# Arabidopsis thaliana APRF1 (Protein ANTHESIS POMOTING FACTOR 1)

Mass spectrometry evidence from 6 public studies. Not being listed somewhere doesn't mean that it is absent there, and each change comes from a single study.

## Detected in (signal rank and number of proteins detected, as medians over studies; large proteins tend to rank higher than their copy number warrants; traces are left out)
* seed; rank 4000 of 7800 (1 study)
* seedling; rank 3600 of 5800 (3 studies, 2400 to 3800)
* root; rank 3900 of 6400 (2 studies, 3000 to 4900)